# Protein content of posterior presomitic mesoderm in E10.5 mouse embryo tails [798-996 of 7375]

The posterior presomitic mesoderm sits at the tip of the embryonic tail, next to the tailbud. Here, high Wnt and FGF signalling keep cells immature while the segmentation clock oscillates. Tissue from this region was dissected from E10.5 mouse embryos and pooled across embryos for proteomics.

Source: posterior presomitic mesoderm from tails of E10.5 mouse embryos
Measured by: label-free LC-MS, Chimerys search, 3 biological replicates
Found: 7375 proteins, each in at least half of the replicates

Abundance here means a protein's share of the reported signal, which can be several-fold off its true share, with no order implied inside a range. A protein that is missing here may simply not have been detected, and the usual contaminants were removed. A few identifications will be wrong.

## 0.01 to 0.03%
Acadl, Long-chain-specific acyl-CoA dehydrogenase, mitochondrial [A0A0R4J083]
Acads, Short-chain specific acyl-CoA dehydrogenase, mitochondrial [Q07417]
Acot7, Cytosolic acyl coenzyme A thioester hydrolase [E9PYH2]
Actr2, Actin-related protein 2 [P61161]
Adsl, Adenylosuccinate lyase [P54822]
Adss2, Adenylosuccinate synthetase isozyme 2 [P46664]
Ahcyl1, S-adenosylhomocysteine hydrolase-like protein 1 [Q80SW1]
Ahnak, AHNAK nucleoprotein (desmoyokin) [E9Q616]
Ak2, Adenylate kinase 2, mitochondrial [Q9WTP6]
Aldh18a1, Putative uncharacterized protein [Q3TWN8]
Alyref, THO complex subunit 4 [O08583]
Anp32e, Acidic leucine-rich nuclear phosphoprotein 32 family member E [P97822]
Antxr1, Anthrax toxin receptor 1 [Q9CZ52]
Anxa2, Annexin A2 [P07356]
Ap2a2, MKIAA0899 protein [Q69ZW4]
Ap2m1, Adaptor protein complex AP-2, mu1 [Q5FWI9]
Apeh, Acylamino-acid-releasing enzyme [Q8R146]
Apoa1, Apolipoprotein A-I [Q00623]
Arf4, ADP-ribosylation factor 4 [P61750]
Arglu1, Arginine and glutamate-rich protein 1 [Q3UL36]
Arhgef2, Rho guanine nucleotide exchange factor 2 [Q60875]
Arid3b, AT-rich interactive domain-containing protein 3B [Q9Z1N7]
Arpc3, Actin-related protein 2/3 complex subunit 3 [Q9JM76]
Atp6v1b2, Uncharacterized protein [A0A1S6GWG6]
Banf1, Barrier-to-autointegration factor [O54962]
Baz1b, Tyrosine-protein kinase BAZ1B [Q9Z277]
Brd4, Bromodomain-containing protein 4 [Q3UH70]
Capza1, F-actin-capping protein subunit alpha-1 [P47753]
Cbr1, Carbonyl reductase 1 [B2RXY7]
Ccar1, Cell division cycle and apoptosis regulator protein 1 [Q8CH18]
Ccdc43, Coiled-coil domain-containing protein 43 [E9Q2S9]
Cdk4, Cyclin-dependent kinase 4 [P30285]
Cenpf, LEK1 [Q155P7]
Cep131, Centrosomal protein of 131 kDa [J3QMP9]
Cherp, Calcium homeostasis endoplasmic reticulum protein [A0A1D5RL92]
Clasp1, CLIP-associating protein 1 [E9QKH0]
Clic1, Chloride intracellular channel protein 1 [Q9Z1Q5]
Clta, Clathrin light chain [Q6PFA2]
Cndp2, Cytosolic non-specific dipeptidase [Q9D1A2]
Cops2, Putative uncharacterized protein [Q3UK65]
Cox6c, Cytochrome c oxidase subunit 6C [Q9CPQ1]
Cpsf6, Cleavage and polyadenylation-specificity factor subunit 6 [H3BJW3]
Crocc, Rootletin [Q8CJ40]
Csnk2b, Casein kinase II subunit beta [N0E4C0]
Ctbp2, C-terminal-binding protein 2 [P56546]
Cul7, Cullin 7 [A9C491]
Cyfip1, Cytoplasmic FMR1-interacting protein 1 [Q7TMB8]
Dcakd, Dephospho-CoA kinase domain-containing protein [Q8BHC4]
Ddah2, Putative hydrolase DDAH2 [Q99LD8]
Ddx23, DEAD (Asp-Glu-Ala-Asp) box polypeptide 23 [D3Z0M9]
Ddx42, ATP-dependent RNA helicase DDX42 [Q810A7]
Ddx6, Probable ATP-dependent RNA helicase DDX6 [P54823]
Dis3, Exosome complex exonuclease RRP44 [Q9CSH3]
Dlat, Dihydrolipoyllysine-residue acetyltransferase component of pyruvate dehydrogenase complex, mitochondrial [Q8BMF4]
Dnm2, Dynamin-2 [G3X9G4]
Dnpep, Aspartyl aminopeptidase [Q3TVK3]
Dock7, Dedicator of cytokinesis protein 7 [A2A9M4]
Dsp, Desmoplakin [E9Q557]
Dync1i2, Cytoplasmic dynein 1 intermediate chain 2 [Q3TPJ8]
Dync1li1, Dynein cytoplasmic 1 light intermediate chain 1 [Q3TWG5]
Edc4, Enhancer of mRNA decapping 4, isoform CRA_b [G5E896]
Ehd1, EH-domain containing 1 [Q8K1X5]
Eif2a, Eukaryotic translation initiation factor 2A [Q8BJW6]
Eif3m, Eukaryotic translation initiation factor 3 subunit M [Q99JX4]
Eif4a2, Eukaryotic translation initiation factor 4A2 [Q52KC1]
Erh, Enhancer of rudimentary homolog [G3UW85]
Erp44, Endoplasmic reticulum resident protein 44 [Q9D1Q6]
Etfa, Electron transfer flavoprotein subunit alpha, mitochondrial [Q99LC5]
Etfb, Electron transfer flavoprotein subunit beta [Q9DCW4]
Ewsr1, RNA-binding protein EWS [Q5SUS9]
FAM120A, Constitutive coactivator of PPAR-gamma-like protein 1 [Q6A0A9]
Farsa, Phenylalanine--tRNA ligase alpha subunit [Q8C0C7]
Fbln1, Fibulin-1 [Q08879]
Fen1, Flap endonuclease 1 [Q8C5X6]
Fkbp10, Peptidyl-prolyl cis-trans isomerase FKBP10 [Q61576]
Gatad2b, Transcriptional repressor p66-beta [Q8VHR5]
Glud1, Glutamate dehydrogenase 1, mitochondrial [P26443]
Gnb1, Putative uncharacterized protein [Q3U1B1]
Gps1, COP9 signalosome complex subunit 1 [G3UXW9]
Gsto1, Glutathione S-transferase omega-1 [O09131]
Gtpbp4, GTP-binding protein 4 [Q99ME9]
Hadhb, Trifunctional enzyme subunit beta, mitochondrial [Q99JY0]
Hapln1, Hyaluronan and proteoglycan link protein 1 [Q9QUP5]
Hat1, Histone acetyltransferase type B catalytic subunit [Q8BY71]
Hbb-bs, Beta-globin [A8DUK4]
Hdgf, Hepatoma-derived growth factor [P51859]
Hectd1, E3 ubiquitin-protein ligase HECTD1 [F8WIE5]
Helz, Probable helicase with zinc finger domain [Q6DFV5]
Hmga1, High mobility group protein HMG-I/HMG-Y [P17095]
Hmgn2, Non-histone chromosomal protein HMG-17 [F6W687]
Hnrnpul1, Heterogeneous nuclear ribonucleoprotein U-like protein 1 [Q8VDM6]
Ipo4, Importin-4 [Q8VI75]
Kdm1a, Lysine-specific histone demethylase 1A [A3KG93]
Khdrbs1, KH domain-containing, RNA-binding, signal transduction-associated protein 1 [Q60749]
Larp1, La-related protein 1 [Q6ZQ58]
Lbr, Delta(14)-sterol reductase LBR [Q3U9G9]
Lima1, LIM domain and actin-binding protein 1 [Q9ERG0]
Limch1, LIM and calponin homology domains-containing protein 1 [D3YU22]
Lin28a, Protein lin-28 homolog A [Q8K3Y3]
Lonp1, Lon protease homolog, mitochondrial [Q8CGK3]
Lrrc59, Leucine-rich repeat-containing protein 59 [Q922Q8]
Lta4h, Leukotriene A-4 hydrolase [P24527]
Luc7l3, Luc7-like protein 3 [Q5SUF2]
Macf1, Microtubule-actin cross-linking factor 1 [B1ARU1]
Mad2l1, MAD2 mitotic arrest deficient-like 1 (Yeast) [Q5HZH8]
Manf, Mesencephalic astrocyte-derived neurotrophic factor [Q9CXI5]
Map1b, Microtubule-associated protein 1B [P14873]
Map2k2, Dual specificity mitogen-activated protein kinase kinase 2 [Q63932]
Marcks, 80K protein [A0A0A1HAM8]
Mdn1, Midasin [A2ANY6]
Metap2, Methionine aminopeptidase 2 [Q3UI33]
Mthfd1l, Monofunctional C1-tetrahydrofolate synthase, mitochondrial [Q3V3R1]
Naa50, N-alpha-acetyltransferase 50 [Q6PGB6]
Nat10, RNA cytidine acetyltransferase [Q8K224]
Ncbp1, Nuclear cap-binding protein subunit 1 [Q3UYV9]
Ndufv1, NADH dehydrogenase [ubiquinone] flavoprotein 1, mitochondrial [Q91YT0]
Nisch, Nischarin [Q80TM9]
Nmral1, NmrA-like family domain-containing protein 1 [Q8K2T1]
Nop2, Probable 28S rRNA (cytosine-C(5))-methyltransferase [E9QN31]
Nucb1, Nucleobindin-1 [Q02819]
Nudt21, Cleavage and polyadenylation specificity factor subunit 5 [Q9CQF3]
Nxf1, Nuclear RNA export factor 1 [Q99JX7]
Obsl1, Obscurin-like protein 1 [D3YYU8]
Oxct1, Succinyl-CoA:3-ketoacid coenzyme A transferase 1, mitochondrial [Q9D0K2]
P4ha1, Putative uncharacterized protein [Q3UF16]
Pak2, Serine/threonine-protein kinase PAK 2 [Q8CIN4]
Pdhb, Pyruvate dehydrogenase E1 component subunit beta, mitochondrial [Q9D051]
Pdlim5, PDZ and LIM domain protein 5 [Q8CI51]
Pds5a, Sister chromatid cohesion protein PDS5 homolog A [E9QPI5]
Pds5b, Sister chromatid cohesion protein PDS5 homolog B [F8WHU5]
Pitpnb, Phosphatidylinositol transfer protein beta isoform [Q8JZZ5]
Plrg1, Pleiotropic regulator 1 [Q922V4]
Pls3, Putative uncharacterized protein [Q3UJG9]
Pnn, Pinin [Q3TUQ5]
Pold1, DNA polymerase delta catalytic subunit [P52431]
Polr2e, DNA-directed RNA polymerases I, II, and III subunit RPABC1 [Q80UW8]
Ppm1g, Protein phosphatase 1G [Q61074]
Ppp1r12a, Protein phosphatase 1 regulatory subunit 12A [Q9DBR7]
Prdx4, Peroxiredoxin-4 [O08807]
Prkar1a, Putative uncharacterized protein [Q3TYK4]
Prpf4, PRP4 pre-mRNA processing factor 4 homolog (Yeast) [Q059T9]
Prpf6, Pre-mRNA-processing factor 6 [Q91YR7]
Psap, Putative uncharacterized protein [Q3TWL8]
Psmb3, Proteasome subunit beta type-3 [Q9R1P1]
Psmb4, Proteasome subunit beta type-4 [P99026]
Psmd14, 26S proteasome non-ATPase regulatory subunit 14 [O35593]
Psmd8, 26S proteasome non-ATPase regulatory subunit 8 [Q9CX56]
Psme1, Proteasome activator complex subunit 1 [P97371]
Psme3, Proteasome activator complex subunit 3 [P61290]
Pspc1, Paraspeckle component 1 [Q8R326]
Pxdn, MKIAA0230 protein [Q80U60]
Rab14, RAB14 protein [Q50HX2]
Rab7a, Ras-related protein Rab-7a [P51150]
Rbm8a, RNA-binding protein 8A [Q9CWZ3]
Rcn2, Putative uncharacterized protein [Q3TE95]
Rfc3, Replication factor C subunit 3 [Q8R323]
Rgs12, Regulator of G-protein-signaling 12 [E9Q652]
Rnpep, Aminopeptidase B [Q8VCT3]
Rpn2, Putative uncharacterized protein [Q3U505]
Rps6ka1, Rps6ka1 protein [Q810V8]
Rrp1b, Ribosomal RNA processing protein 1 homolog B [Q91YK2]
Safb, Scaffold attachment factor B1 [D3YXK2]
Sall4, Sal-like protein 4 [Q8BX22]
Sap18b, Histone deacetylase complex subunit SAP18 [E9Q317]
Sart3, Spliceosome associated factor 3, U4/U6 recycling protein [Q9JLI8]
Shmt1, Serine hydroxymethyltransferase, cytosolic [P50431]
Slc25a13, Electrogenic aspartate/glutamate antiporter SLC25A13, mitochondrial [Q9QXX4]
Smarcd1, SWI/SNF-related matrix-associated actin-dependent regulator of chromatin subfamily D member 1 [Q61466]
Smarce1, SWI/SNF-related matrix-associated actin-dependent regulator of chromatin subfamily E member 1 [O54941]
Smchd1, Structural maintenance of chromosomes flexible hinge domain-containing protein 1 [Q6P5D8]
Snrnp40, U5 small nuclear ribonucleoprotein 40 kDa protein [Q6PE01]
Snrpa1, U2 small nuclear ribonucleoprotein A' [P57784]
Snrpd1, Small nuclear ribonucleoprotein Sm D1 [P62315]
Snu13, NHP2-like protein 1 [Q9D0T1]
Srp68, Signal recognition particle subunit SRP68 [Q8BMA6]
Srp72, Signal recognition particle subunit SRP72 [F8VQC1]
Srsf5, MCG7614, isoform CRA_c [Q9D8S5]
Stat3, Signal transducer and activator of transcription 3 [P42227]
Suclg1, Succinate--CoA ligase [ADP/GDP-forming] subunit alpha, mitochondrial [Q9WUM5]
Supt6h, Transcription elongation factor SPT6 [Q62383]
Sympk, Symplekin [Q80X82]
Tcea1, Transcription elongation factor A protein 1 [P10711]
Tjp2, Tight junction protein 2 [Q9Z0U1]
Tmed10, Transmembrane emp24 domain-containing protein 10 [Q9D1D4]
Tomm70a, MKIAA0719 protein [Q80TT4]
Top2b, DNA topoisomerase 2-beta [Q64511]
Tp53bp1, TP53-binding protein 1 [P70399]
Ttll12, Tubulin--tyrosine ligase-like protein 12 [Q3UDE2]
Twf1, Twinfilin-1 [Q91YR1]
U2surp, U2 snRNP-associated SURP motif-containing protein [Q6NV83]
Ubap2l, Ubiquitin-associated protein 2-like [Q80X50]
Uchl3, Ubiquitin carboxyl-terminal hydrolase isozyme L3 [Q9JKB1]
Vapa, Vesicle-associated membrane protein-associated protein A [Q9WV55]
Wbp11, Putative uncharacterized protein [Q3U6Q1]
Wdhd1, WD repeat and HMG-box DNA-binding protein 1 [E9QPB3]
Wnt5a, Protein Wnt-5a [P22725]
Ylpm1, YLP motif-containing protein 1 [D3YWX2]
Ythdf3, YTH domain-containing family protein 3 [Q8BYK6]
Zc3h15, Zinc finger CCCH domain-containing protein 15 [Q3TIV5]